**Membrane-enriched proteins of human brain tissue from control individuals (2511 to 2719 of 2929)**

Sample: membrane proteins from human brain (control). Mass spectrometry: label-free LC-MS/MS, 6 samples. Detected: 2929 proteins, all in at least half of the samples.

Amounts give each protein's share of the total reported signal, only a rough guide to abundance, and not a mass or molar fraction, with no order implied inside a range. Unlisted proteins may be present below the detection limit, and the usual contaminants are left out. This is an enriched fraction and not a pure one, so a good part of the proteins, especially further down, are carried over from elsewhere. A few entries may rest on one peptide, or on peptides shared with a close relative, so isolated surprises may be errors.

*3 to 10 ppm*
- ABHD6 (Monoacylglycerol lipase ABHD6) | usual location: late endosome membrane and lysosome
- ADGRG1 (Adhesion G-protein coupled receptor G1) | usual location: cell membrane and secreted
- AGPS (Alkyldihydroxyacetonephosphate synthase, peroxisomal) | usual location: peroxisome
- AIF1L (Allograft inflammatory factor 1-like) | usual location: cytoplasm and cytoskeleton
- AMIGO1 (Amphoterin-induced protein 1) | usual location: cell membrane and perikaryon
- ARHGAP21 (Rho GTPase-activating protein 21) | usual location: Golgi and cell junction
- ARHGEF12 (Rho guanine nucleotide exchange factor 12) | usual location: cytoplasm and membrane
- ARMCX3 (Armadillo repeat-containing X-linked protein 3) | usual location: mitochondrion and cytoplasm
- BPHL (Serine hydrolase BPHL) | usual location: mitochondrion
- BPNT2 (Golgi-resident adenosine 3',5'-bisphosphate 3'-phosphatase) | usual location: Golgi
- BRCC3 (Lys-63-specific deubiquitinase BRCC36) | usual location: nucleus and cytoplasm
- C1orf198 (Uncharacterized protein C1orf198) | usual location: cytoplasm
- C2CD2 (C2 domain-containing protein 2) | usual location: membrane
- CAMKK1 (Calcium/calmodulin-dependent protein kinase kinase 1) | usual location: cytoplasm and nucleus
- CARM1 (Histone-arginine methyltransferase CARM1) | usual location: nucleus and cytoplasm
- CAV1 (Caveolin-1) | usual location: Golgi and cell membrane
- CC2D2A (Coiled-coil and C2 domain-containing protein 2A) | usual location: cytoplasm and cytoskeleton
- CDC42EP4 (Cdc42 effector protein 4) | usual location: endomembrane system and cytoplasm
- CIAPIN1 (Anamorsin) | usual location: cytoplasm and nucleus
- CLPB (Mitochondrial disaggregase) | usual location: mitochondrion
- CLTCL1 (Clathrin heavy chain 2) | usual location: cytoplasmic vesicle membrane and membrane
- CPNE9 (Copine-9)
- DMD (Dystrophin) | usual location: cell membrane and sarcolemma
- EFHD1 (EF-hand domain-containing protein D1) | usual location: mitochondrion
- EIF4G2 (Eukaryotic translation initiation factor 4 gamma 2)
- ENO3 (Beta-enolase) | usual location: cytoplasm
- FAAH (Fatty-acid amide hydrolase 1) | usual location: endomembrane system and cytoplasm
- FBXL18 (F-box/LRR-repeat protein 18)
- FHIT (Bis(5'-adenosyl)-triphosphatase) | usual location: cytoplasm and mitochondrion
- FLNC (Filamin-C) | usual location: cytoplasm and membrane
- FNTA (Protein farnesyltransferase/geranylgeranyltransferase type-1 subunit alpha)
- GAA (Lysosomal alpha-glucosidase) | usual location: lysosome
- H1-4 (Histone H1.4) | usual location: nucleus and chromosome
- HEBP2 (Heme-binding protein 2) | usual location: cytoplasm and mitochondrion
- HEXB (Beta-hexosaminidase subunit beta) | usual location: lysosome and cytoplasmic vesicle
- HNRNPAB (Heterogeneous nuclear ribonucleoprotein A/B) | usual location: nucleus and cytoplasm
- IGSF1 (Immunoglobulin superfamily member 1) | usual location: membrane and secreted
- JPT1 (Jupiter microtubule associated homolog 1) | usual location: nucleus and cytoplasm
- KCNA4 (Potassium voltage-gated channel subfamily A member 4) | usual location: cell membrane and cell projection
- KCND3 (A-type voltage-gated potassium channel KCND3) | usual location: cell membrane and sarcolemma
- LGI4 (Leucine-rich repeat LGI family member 4) | usual location: secreted
- LPCAT4 (Lysophospholipid acyltransferase LPCAT4) | usual location: endoplasmic reticulum
- LPP (Lipoma-preferred partner) | usual location: nucleus and cytoplasm
- MELTF (Melanotransferrin) | usual location: cell membrane
- MON2 (Protein MON2 homolog) | usual location: early endosome membrane
- MOXD1 (DBH-like monooxygenase protein 1) | usual location: endoplasmic reticulum
- MRPL4 (Large ribosomal subunit protein uL4m) | usual location: mitochondrion
- MTOR (Serine/threonine-protein kinase mTOR) | usual location: lysosome and endoplasmic reticulum
- PPP2R2D (Serine/threonine-protein phosphatase 2A 55 kDa regulatory subunit B delta isoform) | usual location: cytoplasm
- PRELP (Prolargin) | usual location: secreted and extracellular space
- PREX1 (Phosphatidylinositol 3,4,5-trisphosphate-dependent Rac exchanger 1 protein) | usual location: cytoplasm and cytosol
- PRR36 (Proline-rich protein 36)
- PSMD9 (26S proteasome non-ATPase regulatory subunit 9)
- PTPRF (Receptor-type tyrosine-protein phosphatase F) | usual location: membrane
- PTPRG (Receptor-type tyrosine-protein phosphatase gamma) | usual location: membrane
- PTPRT (Receptor-type tyrosine-protein phosphatase T) | usual location: membrane
- PVR (Poliovirus receptor) | usual location: cell membrane and secreted
- RAPGEF2 (Rap guanine nucleotide exchange factor 2) | usual location: cytoplasm and perinuclear region
- RPE (Ribulose-phosphate 3-epimerase)
- RRBP1 (Ribosome-binding protein 1) | usual location: endoplasmic reticulum
- RUNDC3A (RUN domain-containing protein 3A)
- SAE1 (SUMO-activating enzyme subunit 1) | usual location: nucleus
- SCN8A (Sodium channel protein type 8 subunit alpha) | usual location: cell membrane and cell projection
- SFXN4 (Sideroflexin-4) | usual location: mitochondrion
- SHISA4 (Protein shisa-4) | usual location: membrane
- SLC1A1 (Excitatory amino acid transporter 3) | usual location: cell membrane and apical cell membrane
- SLC20A2 (Sodium-dependent phosphate transporter 2) | usual location: cell membrane and apical cell membrane
- SLC25A13 (Electrogenic aspartate/glutamate antiporter SLC25A13, mitochondrial) | usual location: mitochondrion
- SLC25A40 (Mitochondrial glutathione transporter SLC25A40) | usual location: mitochondrion
- SLC35A4 (SLC35A4 upstream open reading frame protein) | usual location: mitochondrion
- SRP14 (Signal recognition particle 14 kDa protein) | usual location: cytoplasm
- STX6 (Syntaxin-6) | usual location: Golgi and recycling endosome membrane
- SV2C (Synaptic vesicle glycoprotein 2C) | usual location: cytoplasmic vesicle and secretory vesicle
- UCHL3 (Ubiquitin carboxyl-terminal hydrolase isozyme L3) | usual location: cytoplasm
- USP10 (Ubiquitin carboxyl-terminal hydrolase 10) | usual location: cytoplasm and nucleus
- XKR4 (XK-related protein 4) | usual location: cell membrane

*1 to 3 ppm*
- ACSS3 (Acyl-CoA synthetase short-chain family member 3, mitochondrial) | usual location: mitochondrion
- ADCY9 (Adenylate cyclase type 9) | usual location: cell membrane
- ADGRL2 (Adhesion G protein-coupled receptor L2) | usual location: postsynaptic cell membrane
- AIP (AH receptor-interacting protein) | usual location: cytoplasm
- ALDH18A1 (Delta-1-pyrroline-5-carboxylate synthase) | usual location: mitochondrion
- ALDH1A2 (Retinal dehydrogenase 2) | usual location: cytoplasm
- APBB1 (Amyloid beta precursor protein binding family B member 1) | usual location: cell membrane and cytoplasm
- ARFIP1 (Arfaptin-1) | usual location: Golgi
- ARMH3 (Armadillo-like helical domain-containing protein 3) | usual location: Golgi and cytoplasm
- ARSA (Arylsulfatase A) | usual location: endoplasmic reticulum and lysosome
- BAG3 (BAG family molecular chaperone regulator 3) | usual location: nucleus and cytoplasm
- BID (BH3-interacting domain death agonist) | usual location: cytoplasm and mitochondrion
- BPGM (Bisphosphoglycerate mutase)
- BRSK2 (Serine/threonine-protein kinase BRSK2) | usual location: cytoplasm and cytoskeleton
- BSDC1 (BSD domain-containing protein 1)
- BTN3A3 (Butyrophilin subfamily 3 member A3) | usual location: cell membrane
- CACNA1B (Voltage-dependent N-type calcium channel subunit alpha-1B) | usual location: membrane
- CACNB4 (Voltage-dependent L-type calcium channel subunit beta-4)
- CADPS2 (Calcium-dependent secretion activator 2) | usual location: cytoplasmic vesicle membrane and synapse
- CAMSAP3 (Calmodulin-regulated spectrin-associated protein 3) | usual location: cytoplasm and cytoskeleton
- CD99 (CD99 antigen) | usual location: membrane
- CLIC1 (Chloride intracellular channel protein 1) | usual location: nucleus and cytoplasm
- CNTN4 (Contactin-4) | usual location: cell membrane and secreted
- COMMD9 (COMM domain-containing protein 9) | usual location: nucleus and cytoplasmic vesicle
- COQ10B (Coenzyme Q-binding protein COQ10 homolog B, mitochondrial) | usual location: mitochondrion
- CPNE2 (Copine-2) | usual location: cytoplasm and nucleus
- CPSF6 (Cleavage and polyadenylation specificity factor subunit 6) | usual location: nucleus and nucleoplasm
- CSNK1E (Casein kinase I isoform epsilon) | usual location: cytoplasm and nucleus
- ECSIT (Evolutionarily conserved signaling intermediate in Toll pathway, mitochondrial) | usual location: cytoplasm and nucleus
- EIF4A1 (Eukaryotic initiation factor 4A-I) | usual location: cytoplasm and perinuclear region
- EIF4G3 (Eukaryotic translation initiation factor 4 gamma 3)
- ELMO2 (Engulfment and cell motility protein 2) | usual location: cytoplasm and cytosol
- FAM98A (Protein FAM98A)
- FSD1L (FSD1-like protein)
- GABRB1 (Gamma-aminobutyric acid receptor subunit beta-1) | usual location: postsynaptic cell membrane and cell membrane
- GLYR1 (Cytokine-like nuclear factor N-PAC) | usual location: nucleus and chromosome
- GNPDA2 (Glucosamine-6-phosphate deaminase 2) | usual location: cytoplasm
- GOLGA3 (Golgin subfamily A member 3) | usual location: cytoplasm and Golgi
- GRIA1 (Glutamate receptor 1) | usual location: cell membrane and endoplasmic reticulum
- GRIPAP1 (GRIP1-associated protein 1) | usual location: early endosome membrane and recycling endosome membrane
- GRK2 (Beta-adrenergic receptor kinase 1) | usual location: cytoplasm and cell membrane
- HARS2 (Histidine--tRNA ligase, mitochondrial) | usual location: mitochondrion
- HDAC11 (Histone deacetylase 11) | usual location: nucleus
- HNRNPM (Heterogeneous nuclear ribonucleoprotein M) | usual location: nucleus and nucleolus
- HTATIP2 (Protein HTATIP2) | usual location: cytoplasm
- HTRA1 (Serine protease HTRA1) | usual location: cell membrane and secreted
- IGBP1 (Immunoglobulin-binding protein 1) | usual location: cytoplasm
- INPP1 (Inositol polyphosphate 1-phosphatase)
- IQGAP1 (Ras GTPase-activating-like protein IQGAP1) | usual location: cell membrane and nucleus
- ITCH (E3 ubiquitin-protein ligase Itchy homolog) | usual location: cell membrane and cytoplasm
- ITGA7 (Integrin alpha-7) | usual location: membrane
- ITGB4 (Integrin beta-4) | usual location: cell membrane and cell junction
- JUP (Junction plakoglobin) | usual location: cell junction and adherens junction
- KCNQ2 (Potassium voltage-gated channel subfamily KQT member 2) | usual location: cell membrane
- KIFBP (KIF-binding protein) | usual location: cytoplasm and cytoskeleton
- LARS2 (Leucine--tRNA ligase, mitochondrial) | usual location: mitochondrion
- LPCAT1 (Lysophosphatidylcholine acyltransferase 1) | usual location: endoplasmic reticulum and Golgi
- LRFN5 (Leucine-rich repeat and fibronectin type-III domain-containing protein 5) | usual location: membrane
- LRRC8B (Volume-regulated anion channel subunit LRRC8B) | usual location: cell membrane and endoplasmic reticulum
- LRRTM1 (Leucine-rich repeat transmembrane neuronal protein 1) | usual location: cell membrane and postsynaptic cell membrane
- MAP7D1 (MAP7 domain-containing protein 1) | usual location: cytoplasm and cytoskeleton
- MAPK9 (Mitogen-activated protein kinase 9) | usual location: cytoplasm and nucleus
- MPZL1 (Myelin protein zero-like protein 1) | usual location: membrane
- MRPL11 (Large ribosomal subunit protein uL11m) | usual location: mitochondrion
- MRPL13 (Large ribosomal subunit protein uL13m) | usual location: mitochondrion
- MRPL19 (Large ribosomal subunit protein bL19m) | usual location: mitochondrion
- MRPL21 (Large ribosomal subunit protein bL21m) | usual location: mitochondrion
- MTSS2 (Protein MTSS 2) | usual location: cytoplasm and cell projection
- NAT8L (N-acetylaspartate synthetase) | usual location: cytoplasm and microsome membrane
- NTNG1 (Netrin-G1) | usual location: cell membrane
- NUP155 (Nuclear pore complex protein Nup155) | usual location: nucleus and nuclear pore complex
- OSBPL8 (Oxysterol-binding protein-related protein 8) | usual location: endoplasmic reticulum and nucleus
- PANK2 (Pantothenate kinase 2, mitochondrial) | usual location: mitochondrion and nucleus
- PBLD (Phenazine biosynthesis-like domain-containing protein)
- PCK2 (Phosphoenolpyruvate carboxykinase [GTP], mitochondrial) | usual location: mitochondrion
- PECAM1 (Platelet endothelial cell adhesion molecule) | usual location: cell membrane and membrane raft
- PHACTR1 (Phosphatase and actin regulator 1) | usual location: cytoplasm and synapse
- PIK3R4 (Phosphoinositide 3-kinase regulatory subunit 4) | usual location: late endosome and cytoplasmic vesicle
- PIR (Pirin) | usual location: nucleus and cytoplasm
- PKP4 (Plakophilin-4) | usual location: cell junction and desmosome
- PLAA (Phospholipase A-2-activating protein) | usual location: nucleus and cytoplasm
- PLEKHO2 (Pleckstrin homology domain-containing family O member 2)
- PPP1R9A (Neurabin-1) | usual location: cytoplasm and cytoskeleton
- PPP2R5B (Serine/threonine-protein phosphatase 2A 56 kDa regulatory subunit beta isoform) | usual location: cytoplasm
- PRKCD (Protein kinase C delta type) | usual location: cytoplasm and perinuclear region
- PTPRJ (Receptor-type tyrosine-protein phosphatase eta) | usual location: cell membrane and cell projection
- RAB37 (Ras-related protein Rab-37) | usual location: cytoplasmic vesicle and cell projection
- RBBP4 (Histone-binding protein RBBP4) | usual location: nucleus and chromosome
- RGS7BP (Regulator of G-protein signaling 7-binding protein) | usual location: nucleus and cytoplasm
- RILPL1 (RILP-like protein 1) | usual location: cytoplasm and cytosol
- S1PR5 (Sphingosine 1-phosphate receptor 5) | usual location: cell membrane
- SAA1 (Serum amyloid A-1 protein) | usual location: secreted
- SARM1 (NAD(+) hydrolase SARM1) | usual location: cytoplasm and cell projection
- SCN1B (Sodium channel regulatory subunit beta-1) | usual location: cell membrane and perikaryon
- SCYL2 (SCY1-like protein 2) | usual location: cytoplasmic vesicle and clathrin-coated vesicle
- SDSL (Serine dehydratase-like)
- SLC27A1 (Long-chain fatty acid transport protein 1) | usual location: cell membrane and endomembrane system
- SLC29A1 (Equilibrative nucleoside transporter 1) | usual location: basolateral cell membrane and apical cell membrane
- SLC4A8 (Electroneutral sodium bicarbonate exchanger 1) | usual location: apical cell membrane and basolateral cell membrane
- SMAP1 (Stromal membrane-associated protein 1) | usual location: cell membrane
- SMPD1 (Sphingomyelin phosphodiesterase) | usual location: lysosome and lipid droplet
- SNTB1 (Beta-1-syntrophin) | usual location: cell membrane and sarcolemma
- SNTB2 (Beta-2-syntrophin) | usual location: membrane and cytoplasmic vesicle
- SPG7 (Mitochondrial inner membrane m-AAA protease component paraplegin) | usual location: mitochondrion
- SRCIN1 (SRC kinase signaling inhibitor 1) | usual location: cytoplasm and cytoskeleton
- STAM2 (Signal transducing adapter molecule 2) | usual location: cytoplasm and early endosome membrane
- STAT3 (Signal transducer and activator of transcription 3) | usual location: cytoplasm and nucleus
- STK38L (Serine/threonine-protein kinase 38-like) | usual location: cytoplasm and cytoskeleton
- STMN4 (Stathmin-4) | usual location: Golgi and cell projection
- STX16 (Syntaxin-16) | usual location: Golgi and cytoplasm
- SUB1 (Activated RNA polymerase II transcriptional coactivator p15) | usual location: nucleus
- SUMF2 (Inactive C-alpha-formylglycine-generating enzyme 2) | usual location: endoplasmic reticulum
- TAPT1 (Transmembrane anterior posterior transformation protein 1 homolog) | usual location: cytoplasm and cytoskeleton
- TCP11L1 (T-complex protein 11-like protein 1)
- TIMM23 (Mitochondrial import inner membrane translocase subunit Tim23) | usual location: mitochondrion
- TMEM106B (Transmembrane protein 106B) | usual location: late endosome membrane and lysosome
- TMEM181 (Transmembrane protein 181) | usual location: membrane
- TOMM22 (Mitochondrial import receptor subunit TOM22 homolog) | usual location: mitochondrion
- TRAPPC10 (Trafficking protein particle complex subunit 10) | usual location: Golgi
- TRIM28 (Transcription intermediary factor 1-beta) | usual location: nucleus
- TRPV2 (Transient receptor potential cation channel subfamily V member 2) | usual location: cell membrane and cytoplasm
- TSC2 (Tuberin) | usual location: lysosome and cytoplasm
- TSPAN15 (Tetraspanin-15) | usual location: cell membrane and late endosome membrane
- UBAP2L (Ubiquitin-associated protein 2-like) | usual location: nucleus and chromosome
- UBE3A (Ubiquitin-protein ligase E3A) | usual location: cytoplasm and nucleus
- UBQLN4 (Ubiquilin-4) | usual location: nucleus and cytoplasm
- UBXN4 (UBX domain-containing protein 4) | usual location: endoplasmic reticulum and nucleus
- UNC5A (Netrin receptor UNC5A) | usual location: cell membrane and membrane raft
- VPS35L (VPS35 endosomal protein-sorting factor-like) | usual location: membrane and endosome
- VTI1A (Vesicle transport through interaction with t-SNAREs homolog 1A) | usual location: cytoplasmic vesicle and Golgi
- WNK2 (Serine/threonine-protein kinase WNK2) | usual location: cytoplasm and cell membrane
- ZDHHC5 (Palmitoyltransferase ZDHHC5) | usual location: cell membrane and synapse
- ZYG11B (Protein zyg-11 homolog B) | usual location: cytoplasm